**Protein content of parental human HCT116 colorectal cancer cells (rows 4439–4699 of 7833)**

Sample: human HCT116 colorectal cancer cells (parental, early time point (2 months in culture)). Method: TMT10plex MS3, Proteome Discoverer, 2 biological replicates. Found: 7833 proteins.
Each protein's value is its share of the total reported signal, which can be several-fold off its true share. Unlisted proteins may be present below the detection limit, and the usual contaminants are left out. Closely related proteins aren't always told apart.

4439. ACSS2, Acetyl-coenzyme A synthetase, cytoplasmic  32 ppm
4440. TAP2, Antigen peptide transporter 2  32 ppm
4441. HSPA2, Heat shock-related 70 kDa protein 2  32 ppm
4442. CHCHD6, MICOS complex subunit MIC25  32 ppm
4443. PIK3R1, Phosphatidylinositol 3-kinase regulatory subunit alpha  32 ppm
4444. INTS5, Integrator complex subunit 5  32 ppm
4445. SELENOF, Selenoprotein F  32 ppm
4446. RAB25, Ras-related protein Rab-25  32 ppm
4447. ZKSCAN1, Zinc finger protein with KRAB and SCAN domains 1  32 ppm
4448. POLR2L, DNA-directed RNA polymerases I, II, and III subunit RPABC5  32 ppm
4449. ZYG11B, Protein zyg-11 homolog B  32 ppm
4450. CMTR2, Cap-specific mRNA (nucleoside-2'-O-)-methyltransferase 2  32 ppm
4451. NUDT19, Acyl-coenzyme A diphosphatase NUDT19  32 ppm
4452. THOC6, THO complex subunit 6  32 ppm
4453. GET4, Golgi to ER traffic protein 4 homolog  32 ppm
4454. SS18, Protein SSXT  32 ppm
4455. TAMM41, Phosphatidate cytidylyltransferase, mitochondrial  32 ppm
4456. URM1, Ubiquitin-related modifier 1  32 ppm
4457. TRAPPC4, Trafficking protein particle complex subunit 4  32 ppm
4458. RASA1, Ras GTPase-activating protein 1  32 ppm
4459. CLSPN, Claspin  32 ppm
4460. ARHGEF5, Rho guanine nucleotide exchange factor 5  32 ppm
4461. ZZEF1, Zinc finger ZZ-type and EF-hand domain-containing protein 1  32 ppm
4462. GIT2, ARF GTPase-activating protein GIT2  32 ppm
4463. SKIC2, Superkiller complex protein 2  32 ppm
4464. SCLY, Selenocysteine lyase  32 ppm
4465. ABCB10, ATP-binding cassette sub-family B member 10, mitochondrial  32 ppm
4466. PLD2, Phospholipase D2  32 ppm
4467. CANT1, Soluble calcium-activated nucleotidase 1  32 ppm
4468. ZNF592, Zinc finger protein 592  32 ppm
4469. MIEF1, Mitochondrial dynamics protein MIEF1  32 ppm
4470. MEA1, Male-enhanced antigen 1  32 ppm
4471. POGLUT2, Protein O-glucosyltransferase 2  32 ppm
4472. MFF, Mitochondrial fission factor  32 ppm
4473. DCP1B, mRNA-decapping enzyme 1B  32 ppm
4474. EP300, Histone acetyltransferase p300  32 ppm
4475. FCHO2, F-BAR domain only protein 2  32 ppm
4476. VPS13B, Intermembrane lipid transfer protein VPS13B  32 ppm
4477. TLE3, Transducin-like enhancer protein 3  31 ppm
4478. ARHGAP10, Rho GTPase-activating protein 10  31 ppm
4479. SLC37A4, Glucose-6-phosphate exchanger SLC37A4  31 ppm
4480. REEP4, Receptor expression-enhancing protein 4  31 ppm
4481. UBE2G2, Ubiquitin-conjugating enzyme E2 G2  31 ppm
4482. APAF1, Apoptotic protease-activating factor 1  31 ppm
4483. NFKBIB, NF-kappa-B inhibitor beta  31 ppm
4484. CHD7, Chromodomain-helicase-DNA-binding protein 7  31 ppm
4485. MRPL14, Large ribosomal subunit protein uL14m  31 ppm
4486. GINS2, DNA replication complex GINS protein PSF2  31 ppm
4487. IFT81, Intraflagellar transport protein 81 homolog  31 ppm
4488. RABAC1, Prenylated Rab acceptor protein 1  31 ppm
4489. GINS1, DNA replication complex GINS protein PSF1  31 ppm
4490. RCHY1, RING finger and CHY zinc finger domain-containing protein 1  31 ppm
4491. FSD1, Fibronectin type III and SPRY domain-containing protein 1  31 ppm
4492. AAR2, Protein AAR2 homolog  31 ppm
4493. MED25, Mediator of RNA polymerase II transcription subunit 25  31 ppm
4494. TOR1A, Torsin-1A  31 ppm
4495. GUSB, Beta-glucuronidase  31 ppm
4496. ARAF, Serine/threonine-protein kinase A-Raf  31 ppm
4497. PHF20L1, PHD finger protein 20-like protein 1  31 ppm
4498. OBI1, ORC ubiquitin ligase 1  31 ppm
4499. MCC, Colorectal mutant cancer protein  31 ppm
4500. MTMR2, Phosphatidylinositol-3,5-bisphosphate 3-phosphatase MTMR2  31 ppm
4501. BET1L, BET1-like protein  31 ppm
4502. SKI, Ski oncogene  31 ppm
4503. HAUS4, HAUS augmin-like complex subunit 4  31 ppm
4504. RNF181, E3 ubiquitin-protein ligase RNF181  31 ppm
4505. FXN, Frataxin, mitochondrial  31 ppm
4506. HDAC6, Protein deacetylase HDAC6  31 ppm
4507. DLG5, Disks large homolog 5  31 ppm
4508. TMED4, Transmembrane emp24 domain-containing protein 4  31 ppm
4509. BCR, Breakpoint cluster region protein  31 ppm
4510. QTRT2, Queuine tRNA-ribosyltransferase accessory subunit 2  31 ppm
4511. DYNLL2, Dynein light chain 2, cytoplasmic  31 ppm
4512. NIT1, Deaminated glutathione amidase  31 ppm
4513. GPCPD1, Glycerophosphocholine phosphodiesterase GPCPD1  31 ppm
4514. SCRN2, Secernin-2  31 ppm
4515. STX4, Syntaxin-4  31 ppm
4516. CORO1A, Coronin-1A  31 ppm
4517. MLLT1, Protein ENL  31 ppm
4518. TBC1D2, TBC1 domain family member 2A  30 ppm
4519. TCF7L2, Transcription factor 7-like 2  30 ppm
4520. ADISSP, Adipose-secreted signaling protein  30 ppm
4521. MICOS10, MICOS complex subunit MIC10  30 ppm, found in 1 of 2
4522. RNF2, E3 ubiquitin-protein ligase RING2  30 ppm
4523. RMND5A, E3 ubiquitin-protein transferase RMND5A  30 ppm
4524. TUBGCP6, Gamma-tubulin complex component 6  30 ppm
4525. ZNF143, Zinc finger protein 143  30 ppm
4526. GMPR, GMP reductase 1  30 ppm
4527. TEAD1, Transcriptional enhancer factor TEF-1  30 ppm
4528. BORCS5, BLOC-1-related complex subunit 5  30 ppm
4529. WDR76, WD repeat-containing protein 76  30 ppm
4530. GCFC2, Intron Large complex component GCFC2  30 ppm
4531. GOSR2, Golgi SNAP receptor complex member 2  30 ppm
4532. UPP1, Uridine phosphorylase 1  30 ppm
4533. APOOL, MICOS complex subunit MIC27  30 ppm
4534. MAPKAPK2, MAP kinase-activated protein kinase 2  30 ppm
4535. UNC93B1, Protein unc-93 homolog B1  30 ppm
4536. VEZF1, Vascular endothelial zinc finger 1  30 ppm
4537. BOLA3, BolA-like protein 3  30 ppm
4538. CDS2, Phosphatidate cytidylyltransferase 2  30 ppm
4539. PALS1, Protein PALS1  30 ppm
4540. MAP1LC3B2, Microtubule-associated protein 1 light chain 3 beta 2  30 ppm
4541. PIGS, GPI-anchor transamidase component PIGS  30 ppm
4542. FKBP1A, Peptidyl-prolyl cis-trans isomerase FKBP1A  30 ppm
4543. HDHD2, Haloacid dehalogenase-like hydrolase domain-containing protein 2  30 ppm
4544. MSI1, RNA-binding protein Musashi homolog 1  30 ppm
4545. TRMT13, tRNA:m(4)X modification enzyme TRM13 homolog  30 ppm
4546. CCDC117, Coiled-coil domain-containing protein 117  30 ppm
4547. ZNF148, Zinc finger protein 148  30 ppm
4548. C3orf38, Uncharacterized protein C3orf38  30 ppm
4549. AVEN, Cell death regulator Aven  30 ppm
4550. CDK2AP1, Cyclin-dependent kinase 2-associated protein 1  30 ppm
4551. SEC14L2, SEC14-like protein 2  30 ppm
4552. SLC25A32, Solute carrier family 25 member 32  30 ppm
4553. PLCD3, 1-phosphatidylinositol 4,5-bisphosphate phosphodiesterase delta-3  30 ppm
4554. ZFYVE19, Abscission/NoCut checkpoint regulator  30 ppm
4555. TTF1, Transcription termination factor 1  30 ppm
4556. MED28, Mediator of RNA polymerase II transcription subunit 28  30 ppm
4557. NDUFAF7, Protein arginine methyltransferase NDUFAF7, mitochondrial  30 ppm
4558. GCAT, 2-amino-3-ketobutyrate coenzyme A ligase, mitochondrial  30 ppm, found in 1 of 2
4559. NCOA3, Nuclear receptor coactivator 3  30 ppm
4560. CHD8, Chromodomain-helicase-DNA-binding protein 8  30 ppm
4561. CLCN7, H(+)/Cl(-) exchange transporter 7  30 ppm
4562. FADD, FAS-associated death domain protein  30 ppm
4563. CD40, Tumor necrosis factor receptor superfamily member 5  30 ppm
4564. KDSR, 3-ketodihydrosphingosine reductase  30 ppm
4565. SHOC2, Leucine-rich repeat protein SHOC-2  30 ppm
4566. SHKBP1, SH3KBP1-binding protein 1  29 ppm
4567. GNG10, Guanine nucleotide-binding protein G(I)/G(S)/G(O) subunit gamma-10  29 ppm
4568. COMMD4, COMM domain-containing protein 4  29 ppm
4569. CALB2, Calretinin  29 ppm
4570. BOLA1, BolA-like protein 1  29 ppm
4571. TERF1, Telomeric repeat-binding factor 1  29 ppm
4572. NOTCH1, Neurogenic locus notch homolog protein 1  29 ppm
4573. TRMU, Mitochondrial tRNA-specific 2-thiouridylase 1  29 ppm
4574. TTC39C, Tetratricopeptide repeat protein 39C  29 ppm
4575. LRIF1, Ligand-dependent nuclear receptor-interacting factor 1  29 ppm
4576. SIPA1L1, Signal-induced proliferation-associated 1-like protein 1  29 ppm
4577. RHBDF2, Inactive rhomboid protein 2  29 ppm
4578. FANCG, Fanconi anemia group G protein  29 ppm
4579. ABI2, Abl interactor 2  29 ppm
4580. NT5C3B, 7-methylguanosine phosphate-specific 5'-nucleotidase  29 ppm
4581. MRPL18, Large ribosomal subunit protein uL18m  29 ppm
4582. RC3H2, Roquin-2  29 ppm
4583. TOR1B, Torsin-1B  29 ppm
4584. PROCR, Endothelial protein C receptor  29 ppm
4585. OPLAH, 5-oxoprolinase  29 ppm
4586. AGPAT2, 1-acyl-sn-glycerol-3-phosphate acyltransferase beta  29 ppm
4587. ERF, ETS domain-containing transcription factor ERF  29 ppm
4588. TRIM24, Transcription intermediary factor 1-alpha  29 ppm
4589. ARHGAP27, Rho GTPase-activating protein 27  29 ppm
4590. CRACR2A, EF-hand calcium-binding domain-containing protein 4B  29 ppm
4591. SAMD1, Sterile alpha motif domain-containing protein 1  29 ppm
4592. TRIM27, Zinc finger protein RFP  29 ppm
4593. EIF4EBP1, Eukaryotic translation initiation factor 4E-binding protein 1  29 ppm
4594. UBR3, E3 ubiquitin-protein ligase UBR3  29 ppm
4595. EMC4, ER membrane protein complex subunit 4  29 ppm
4596. BCAM, Basal cell adhesion molecule  29 ppm
4597. CEBPB, CCAAT/enhancer-binding protein beta  29 ppm
4598. SCAMP4, Secretory carrier-associated membrane protein 4  29 ppm
4599. RWDD4, RWD domain-containing protein 4  29 ppm
4600. FIGNL1, Fidgetin-like protein 1  29 ppm
4601. TOP3B, DNA topoisomerase 3-beta-1  29 ppm
4602. FARS2, Phenylalanine--tRNA ligase, mitochondrial  29 ppm
4603. FBXO9, F-box only protein 9  29 ppm
4604. MCM10, Protein MCM10 homolog  29 ppm
4605. CCNT2, Cyclin-T2  29 ppm
4606. PKP4, Plakophilin-4  29 ppm
4607. THAP12, 52 kDa repressor of the inhibitor of the protein kinase  29 ppm
4608. TAX1BP3, Tax1-binding protein 3  29 ppm
4609. PPP1CB, Serine/threonine-protein phosphatase PP1-beta catalytic subunit  29 ppm
4610. SMARCAL1, SWI/SNF-related matrix-associated actin-dependent regulator of chromatin subfamily A-like protein 1  29 ppm
4611. TEFM, Transcription elongation factor, mitochondrial  29 ppm
4612. SDF2L1, Stromal cell-derived factor 2-like protein 1  29 ppm
4613. SSX2IP, Afadin- and alpha-actinin-binding protein  29 ppm
4614. LRCH1, Leucine-rich repeat and calponin homology domain-containing protein 1  29 ppm
4615. METTL15, 12S rRNA N(4)-cytidine methyltransferase METTL15  29 ppm
4616. VMA21, Vacuolar ATPase assembly integral membrane protein VMA21  29 ppm
4617. UBAC2, Ubiquitin-associated domain-containing protein 2  29 ppm
4618. GNPNAT1, Glucosamine 6-phosphate N-acetyltransferase  28 ppm
4619. RFFL, E3 ubiquitin-protein ligase rififylin  28 ppm
4620. ZNF281, Zinc finger protein 281  28 ppm
4621. CHRAC1, Chromatin accessibility complex protein 1  28 ppm
4622. NFATC2IP, NFATC2-interacting protein  28 ppm
4623. IRAK4, Interleukin-1 receptor-associated kinase 4  28 ppm
4624. MPP1, 55 kDa erythrocyte membrane protein  28 ppm
4625. NRF1, Nuclear respiratory factor 1  28 ppm
4626. EYA3, Protein phosphatase EYA3  28 ppm
4627. GNB1L, Guanine nucleotide-binding protein subunit beta-like protein 1  28 ppm
4628. NME3, Nucleoside diphosphate kinase 3  28 ppm
4629. NUDT16L1, Tudor-interacting repair regulator protein  28 ppm
4630. NUDT4, Diphosphoinositol polyphosphate phosphohydrolase 2  28 ppm
4631. POM121, Nuclear envelope pore membrane protein POM 121  28 ppm
4632. LIAS, Lipoyl synthase, mitochondrial  28 ppm
4633. CTNNAL1, Alpha-catulin  28 ppm
4634. GLB1L2, Beta-galactosidase-1-like protein 2  28 ppm
4635. PRMT7, Protein arginine N-methyltransferase 7  28 ppm
4636. FNBP1L, Formin-binding protein 1-like  28 ppm
4637. ARK2N, Protein ARK2N  28 ppm
4638. MTR, Methionine synthase  28 ppm
4639. SIAE, Sialate O-acetylesterase  28 ppm
4640. VPS8, Vacuolar protein sorting-associated protein 8 homolog  28 ppm
4641. APOL2, Apolipoprotein L2  28 ppm
4642. TGS1, Trimethylguanosine synthase  28 ppm
4643. CLCC1, Chloride channel CLIC-like protein 1  28 ppm
4644. C11orf54, Ester hydrolase C11orf54  28 ppm
4645. ZNF280D, Zinc finger protein 280D  28 ppm
4646. GCA, Grancalcin  28 ppm
4647. PATZ1, POZ-, AT hook-, and zinc finger-containing protein 1  28 ppm
4648. PLOD2, Procollagen-lysine,2-oxoglutarate 5-dioxygenase 2  28 ppm
4649. SMG9, Nonsense-mediated mRNA decay factor SMG9  28 ppm
4650. CAP2, Adenylyl cyclase-associated protein 2  28 ppm
4651. ZNF593, Zinc finger protein 593  28 ppm
4652. VTI1B, Vesicle transport through interaction with t-SNAREs homolog 1B  28 ppm
4653. NSMAF, Protein FAN  28 ppm, found in 1 of 2
4654. KRAS, GTPase KRas  28 ppm
4655. HSCB, Iron-sulfur cluster co-chaperone protein HscB  28 ppm
4656. MANBAL, Protein MANBAL  28 ppm
4657. TUBB4A, Tubulin beta-4A chain  28 ppm
4658. METTL17, Ribosome assembly protein METTL17, mitochondrial  28 ppm
4659. MECP2, Methyl-CpG-binding protein 2  28 ppm
4660. TXNL4B, Thioredoxin-like protein 4B  28 ppm
4661. PEX3, Peroxisomal biogenesis factor 3  28 ppm
4662. TIAM1, Rho guanine nucleotide exchange factor TIAM1  28 ppm
4663. CHCHD1, Small ribosomal subunit protein mS37  27 ppm
4664. ZNHIT3, Zinc finger HIT domain-containing protein 3  27 ppm
4665. NAA30, N-alpha-acetyltransferase 30  27 ppm
4666. C19orf47, Uncharacterized protein C19orf47  27 ppm
4667. RLF, Zinc finger protein Rlf  27 ppm
4668. NDUFAB1, Acyl carrier protein, mitochondrial  27 ppm
4669. SKP2, S-phase kinase-associated protein 2  27 ppm
4670. UQCC6, Ubiquinol-cytochrome c reductase complex assembly factor 6  27 ppm
4671. FBXL18, F-box/LRR-repeat protein 18  27 ppm
4672. UXS1, UDP-glucuronic acid decarboxylase 1  27 ppm
4673. RBM47, RNA-binding protein 47  27 ppm
4674. ATP6V0A2, V-type proton ATPase 116 kDa subunit a 2  27 ppm
4675. CNNM3, Metal transporter CNNM3  27 ppm
4676. SNX4, Sorting nexin-4  27 ppm
4677. GNAQ, Guanine nucleotide-binding protein G(q) subunit alpha  27 ppm
4678. VPS39, Vam6/Vps39-like protein  27 ppm
4679. RBMS2, RNA-binding motif, single-stranded-interacting protein 2  27 ppm
4680. ANAPC4, Anaphase-promoting complex subunit 4  27 ppm
4681. NDUFA11, NADH dehydrogenase [ubiquinone] 1 alpha subcomplex subunit 11  27 ppm
4682. AMBRA1, Activating molecule in BECN1-regulated autophagy protein 1  27 ppm
4683. MTARC2, Mitochondrial amidoxime reducing component 2  27 ppm
4684. FHIT, Bis(5'-adenosyl)-triphosphatase  27 ppm
4685. ERBB2, Receptor tyrosine-protein kinase erbB-2  27 ppm
4686. FNTA, Protein farnesyltransferase/geranylgeranyltransferase type-1 subunit alpha  27 ppm
4687. TDRD3, Tudor domain-containing protein 3  27 ppm
4688. KIAA0930, Uncharacterized protein KIAA0930  27 ppm
4689. BECN1, Beclin-1  27 ppm
4690. OSGEPL1, tRNA N6-adenosine threonylcarbamoyltransferase, mitochondrial  27 ppm
4691. CWC25, Pre-mRNA-splicing factor CWC25 homolog  27 ppm
4692. KATNA1, Katanin p60 ATPase-containing subunit A1  27 ppm
4693. PAAF1, Proteasomal ATPase-associated factor 1  27 ppm
4694. MFN1, Mitofusin-1  27 ppm
4695. FRMD5, FERM domain-containing protein 5  27 ppm
4696. NAT14, Probable N-acetyltransferase 14  27 ppm
4697. GPN1, GPN-loop GTPase 1  27 ppm
4698. RBFOX2, RNA binding protein fox-1 homolog 2  27 ppm
4699. IQSEC1, IQ motif and SEC7 domain-containing protein 1  27 ppm